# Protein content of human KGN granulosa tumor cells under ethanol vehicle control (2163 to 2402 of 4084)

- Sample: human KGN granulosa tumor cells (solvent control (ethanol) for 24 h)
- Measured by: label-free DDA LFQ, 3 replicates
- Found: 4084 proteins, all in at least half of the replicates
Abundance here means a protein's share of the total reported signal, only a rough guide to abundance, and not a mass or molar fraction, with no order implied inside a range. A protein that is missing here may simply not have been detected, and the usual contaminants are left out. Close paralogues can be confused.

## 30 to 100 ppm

| symbol | protein name |
| --- | --- |
| AASDHPPT | L-aminoadipate-semialdehyde dehydrogenase-phosphopantetheinyl transferase |
| ACADSB | Short/branched chain specific acyl-CoA dehydrogenase, mitochondrial |
| AP2S1 | AP-2 complex subunit sigma |
| BROX | BRO1 domain-containing protein BROX |
| CCN2 | CCN family member 2 |
| CDC42BPA | Serine/threonine-protein kinase MRCK alpha |
| CERCAM | Inactive glycosyltransferase 25 family member 3 |
| CFAP20 | Cilia- and flagella-associated protein 20 |
| CHERP | Calcium homeostasis endoplasmic reticulum protein |
| CHMP6 | Charged multivesicular body protein 6 |
| CISD1 | CDGSH iron-sulfur domain-containing protein 1 |
| CPD | Carboxypeptidase D |
| CSTF2 | Cleavage stimulation factor subunit 2 |
| DAPK3 | Death-associated protein kinase 3 |
| DDAH2 | Putative hydrolase DDAH2 |
| DDRGK1 | DDRGK domain-containing protein 1 |
| DDX18 | ATP-dependent RNA helicase DDX18 |
| DGKA | Diacylglycerol kinase alpha |
| DHRS4/DHRS4L1 | Dehydrogenase/reductase SDR family member 4 |
| DHX36 | ATP-dependent DNA/RNA helicase DHX36 |
| DNAJC5 | DnaJ homolog subfamily C member 5 |
| DNMT1 | DNA (cytosine-5)-methyltransferase 1 |
| EBNA1BP2 | Probable rRNA-processing protein EBP2 |
| ELMO2 | Engulfment and cell motility protein 2 |
| EPN1 | Epsin-1 |
| FADS1 | Acyl-CoA (8-3)-desaturase |
| FAHD1 | Oxaloacetate tautomerase FAHD1, mitochondrial |
| FAM50A | Protein FAM50A |
| FDFT1 | Squalene synthase |
| FKBP15 | FK506-binding protein 15 |
| FNDC3B | Fibronectin type III domain-containing protein 3B |
| FNTA | Protein farnesyltransferase/geranylgeranyltransferase type-1 subunit alpha |
| GGCT | Gamma-glutamylcyclotransferase |
| GOLIM4 | Golgi integral membrane protein 4 |
| GSK3B | Glycogen synthase kinase-3 beta |
| GTF3C4 | General transcription factor 3C polypeptide 4 |
| HIBCH | 3-hydroxyisobutyryl-CoA hydrolase, mitochondrial |
| HMCN1 | Hemicentin-1 |
| ITSN1 | Intersectin-1 |
| LSM4 | U6 snRNA-associated Sm-like protein LSm4 |
| LSM6 | U6 snRNA-associated Sm-like protein LSm6 |
| LXN | Latexin |
| LZIC | Protein LZIC |
| MAN2A1 | Alpha-mannosidase 2 |
| MAPK1IP1L | MAPK-interacting and spindle-stabilizing protein-like |
| MICAL1 | [F-actin]-monooxygenase MICAL1 |
| MICOS10 | MICOS complex subunit MIC10 |
| MLKL | Mixed lineage kinase domain-like protein |
| MON2 | Protein MON2 homolog |
| MRPL15 | Large ribosomal subunit protein uL15m |
| MRPL3 | Large ribosomal subunit protein uL3m |
| MRPL38 | Large ribosomal subunit protein mL38 |
| MRPL47 | Large ribosomal subunit protein uL29m |
| MRPS5 | Small ribosomal subunit protein uS5m |
| MSTO1 | Protein misato homolog 1 |
| MTCH1 | Mitochondrial carrier homolog 1 |
| MTX1 | Metaxin-1 |
| MYO5A | Unconventional myosin-Va |
| NCAPG | Condensin complex subunit 3 |
| NDUFA2 | NADH dehydrogenase [ubiquinone] 1 alpha subcomplex subunit 2 |
| NDUFB11 | NADH dehydrogenase [ubiquinone] 1 beta subcomplex subunit 11, mitochondrial |
| NDUFS4 | NADH dehydrogenase [ubiquinone] iron-sulfur protein 4, mitochondrial |
| NEMF | Ribosome quality control complex subunit NEMF |
| NF1 | Neurofibromin |
| NR3C1 | Glucocorticoid receptor |
| NUP37 | Nucleoporin Nup37 |
| NUP85 | Nuclear pore complex protein Nup85 |
| OGFR | Opioid growth factor receptor |
| OSTF1 | Osteoclast-stimulating factor 1 |
| PDS5A | Sister chromatid cohesion protein PDS5 homolog A |
| PIP4K2B | Phosphatidylinositol 5-phosphate 4-kinase type-2 beta |
| PITPNA | Phosphatidylinositol transfer protein alpha isoform |
| pk | Mitogen-activated protein kinase kinase kinase MLT |
| PLPBP | Pyridoxal phosphate homeostasis protein |
| POLR1C | DNA-directed RNA polymerases I and III subunit RPAC1 |
| PPP1R2/PPP1R2B | Protein phosphatase inhibitor 2 |
| PPP2R5E | Serine/threonine-protein phosphatase 2A 56 kDa regulatory subunit epsilon isoform |
| PRP4K | Serine/threonine-protein kinase PRP4 homolog |
| PTPRK | Receptor-type tyrosine-protein phosphatase kappa |
| RAB23 | Ras-related protein Rab-23 |
| RAB31 | Ras-related protein Rab-31 |
| RAB5B | Ras-related protein Rab-5B |
| RBM10 | RNA-binding protein 10 |
| RBMS1 | RNA-binding motif, single-stranded-interacting protein 1 |
| RMDN1 | Regulator of microtubule dynamics protein 1 |
| RSF1 | Remodeling and spacing factor 1 |
| SBDS | Ribosome maturation protein SBDS |
| SCAMP2 | Secretory carrier-associated membrane protein 2 |
| SLC14A1 | Urea transporter 1 |
| SLC25A11 | Mitochondrial 2-oxoglutarate/malate carrier protein |
| SLC4A7 | Sodium bicarbonate cotransporter 3 |
| SLFN5 | Schlafen family member 5 |
| SNX5 | Sorting nexin-5 |
| SRRM1 | Serine/arginine repetitive matrix protein 1 |
| SRSF5 | Serine/arginine-rich splicing factor 5 |
| STAG2 | Cohesin subunit SA-2 |
| STAT2 | Signal transducer and activator of transcription 2 |
| SYMPK | Symplekin |
| TBL3 | Transducin beta-like protein 3 |
| TM9SF4 | Transmembrane 9 superfamily member 4 |
| TRAM2 | Translocating chain-associated membrane protein 2 |
| TRIM21 | E3 ubiquitin-protein ligase TRIM21 |
| TRNT1 | CCA tRNA nucleotidyltransferase 1, mitochondrial |
| TSR1 | Pre-rRNA-processing protein TSR1 homolog |
| TUBA4A | Tubulin alpha-4A chain |
| VAC14 | Protein VAC14 homolog |
| VAMP5 | Vesicle-associated membrane protein 5 |
| WASF2 | Actin-binding protein WASF2 |
| WDR18 | WD repeat-containing protein 18 |
| WDR36 | WD repeat-containing protein 36 |
| YBX3 | Y-box-binding protein 3 |

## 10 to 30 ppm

| symbol | description |
| --- | --- |
| ACP2 | Lysosomal acid phosphatase |
| ACSL5 | Long-chain-fatty-acid--CoA ligase 5 |
| ADISSP | Adipose-secreted signaling protein |
| ADRM1 | Proteasomal ubiquitin receptor ADRM1 |
| AGFG1 | Arf-GAP domain and FG repeat-containing protein 1 |
| AGO2 | Protein argonaute-2 |
| ALAD | Delta-aminolevulinic acid dehydratase |
| ANO6 | Anoctamin-6 |
| APPL1 | DCC-interacting protein 13-alpha |
| ARL15 | ADP-ribosylation factor-like protein 15 |
| ATG3 | Ubiquitin-like-conjugating enzyme ATG3 |
| ATP5MJ | ATP synthase F(0) complex subunit j, mitochondrial |
| B3GLCT | Beta-1,3-glucosyltransferase |
| CASP4 | Caspase-4 |
| CASP6 | Caspase-6 |
| CCDC90B | Coiled-coil domain-containing protein 90B, mitochondrial |
| CCN1 | CCN family member 1 |
| CDK11A/CDK11B | Cyclin-dependent kinase 11A |
| CERS2 | Ceramide synthase 2 |
| CLUH | Clustered mitochondria protein homolog |
| COMMD3-BMI1 | COMMD3-BMI1 readthrough |
| COMMD4 | COMM domain-containing protein 4 |
| CPE | Carboxypeptidase E |
| CPS1 | Carbamoyl-phosphate synthase [ammonia], mitochondrial |
| CYBRD1 | Plasma membrane ascorbate-dependent reductase CYBRD1 |
| DCAF7 | DDB1- and CUL4-associated factor 7 |
| DDX27 | Probable ATP-dependent RNA helicase DDX27 |
| DEGS1 | Sphingolipid delta(4)-desaturase DES1 |
| DNAJB6 | DnaJ homolog subfamily B member 6 |
| DNAJC11 | DnaJ homolog subfamily C member 11 |
| EBP | 3-beta-hydroxysteroid-Delta(8),Delta(7)-isomerase |
| EIF2B3 | Translation initiation factor eIF2B subunit gamma |
| EMC8 | ER membrane protein complex subunit 8 |
| ENO2 | Gamma-enolase |
| FLYWCH2 | FLYWCH family member 2 |
| FMNL3 | Formin-like protein 3 |
| FNDC3A | Fibronectin type-III domain-containing protein 3A |
| FOXK1 | Forkhead box protein K1 |
| FRMD8 | FERM domain-containing protein 8 |
| FUCA2 | Plasma alpha-L-fucosidase |
| GEMIN5 | Gem-associated protein 5 |
| GIGYF2 | GRB10-interacting GYF protein 2 |
| GIPC1 | PDZ domain-containing protein GIPC1 |
| GLYR1 | Cytokine-like nuclear factor N-PAC |
| GRWD1 | Glutamate-rich WD repeat-containing protein 1 |
| GUK1 | Guanylate kinase |
| HIP1 | Huntingtin-interacting protein 1 |
| HYPK | Huntingtin-interacting protein K |
| IK | Protein Red |
| JAK1 | Tyrosine-protein kinase JAK1 |
| KIFBP | KIF-binding protein |
| KLC2 | Kinesin light chain 2 |
| L3HYPDH | Trans-3-hydroxy-L-proline dehydratase |
| LARP7 | La-related protein 7 |
| LEMD2 | LEM domain-containing protein 2 |
| LEMD3 | Inner nuclear membrane protein Man1 |
| LOXL2 | Lysyl oxidase homolog 2 |
| MAP2K4 | Dual specificity mitogen-activated protein kinase kinase 4 |
| MAP4K5 | Mitogen-activated protein kinase kinase kinase kinase 5 |
| MED23 | Mediator of RNA polymerase II transcription subunit 23 |
| MEMO1 | Protein MEMO1 |
| MRPL39 | Large ribosomal subunit protein mL39 |
| MRPS23 | Small ribosomal subunit protein mS23 |
| MRPS34 | Small ribosomal subunit protein mS34 |
| MRPS7 | Small ribosomal subunit protein uS7m |
| MRPS9 | Small ribosomal subunit protein uS9m |
| MRTO4 | mRNA turnover protein 4 homolog |
| NBAS | NBAS subunit of NRZ tethering complex |
| NCK2 | Cytoplasmic protein NCK2 |
| NDUFB8 | NADH dehydrogenase [ubiquinone] 1 beta subcomplex subunit 8, mitochondrial |
| NEU1 | Sialidase-1 |
| NIPSNAP2 | Protein NipSnap homolog 2 |
| NMD3 | 60S ribosomal export protein NMD3 |
| NUDT9 | ADP-ribose pyrophosphatase, mitochondrial |
| OCC1 | Overexpressed in colon carcinoma 1 protein |
| PALMD | Palmdelphin |
| PCID2 | PCI domain-containing protein 2 |
| PCYT2 | Ethanolamine-phosphate cytidylyltransferase |
| PDLIM2 | PDZ and LIM domain protein 2 |
| PES1 | Pescadillo homolog |
| PEX14 | Peroxisomal membrane protein PEX14 |
| PIGT | GPI-anchor transamidase component PIGT |
| PIK3R4 | Phosphoinositide 3-kinase regulatory subunit 4 |
| POLR2E | DNA-directed RNA polymerases I, II, and III subunit RPABC1 |
| PPP1R8 | Nuclear inhibitor of protein phosphatase 1 |
| PPP1R9B | Neurabin-2 |
| PPP3R1 | Calcineurin subunit B type 1 |
| PRKAR2B | cAMP-dependent protein kinase type II-beta regulatory subunit |
| PRKD1 | Serine/threonine-protein kinase D1 |
| PRPF31 | U4/U6 small nuclear ribonucleoprotein Prp31 |
| PTGFRN | Prostaglandin F2 receptor negative regulator |
| PUM1 | Pumilio homolog 1 |
| PURA | Transcriptional activator protein Pur-alpha |
| RBM17 | Splicing factor 45 |
| REEP3 | Receptor expression-enhancing protein 3 |
| RFC2 | Replication factor C subunit 2 |
| RPE | Ribulose-phosphate 3-epimerase |
| SCAF4 | SR-related and CTD-associated factor 4 |
| SCAMP4 | Secretory carrier-associated membrane protein 4 |
| SCPEP1 | Retinoid-inducible serine carboxypeptidase |
| SLC12A4 | Solute carrier family 12 member 4 |
| SLC1A4 | Neutral amino acid transporter A |
| SOAT1 | Sterol O-acyltransferase 1 |
| SPATS2L | SPATS2-like protein |
| SPR | Sepiapterin reductase |
| STAMBP | STAM-binding protein |
| STK38L | Serine/threonine-protein kinase 38-like |
| STRN4 | Striatin-4 |
| STXBP1 | Syntaxin-binding protein 1 |
| SUPT6H | Transcription elongation factor SPT6 |
| SYNM | Synemin |
| TBC1D15 | TBC1 domain family member 15 |
| TBC1D23 | TBC1 domain family member 23 |
| TBCE | Tubulin-specific chaperone E |
| THOC2 | THO complex subunit 2 |
| THY1 | Thy-1 membrane glycoprotein |
| TJP2 | Tight junction protein 2 |
| TNS3 | Tensin-3 |
| TOMM34 | Mitochondrial import receptor subunit TOM34 |
| TSPAN8 | Tetraspanin-8 |
| UQCRB | Cytochrome b-c1 complex subunit 7 |
| VPS33A | Vacuolar protein sorting-associated protein 33A |
| VPS35L | VPS35 endosomal protein-sorting factor-like |
| WASH3P/WASH2P/WASHC1/… | Putative WAS protein family homolog 3 |
| WDR11 | WD repeat-containing protein 11 |
| WDR26 | WD repeat-containing protein 26 |
| WDR43 | WD repeat-containing protein 43 |
| XRN1 | 5'-3' exoribonuclease 1 |
| ZNF638 | Zinc finger protein 638 |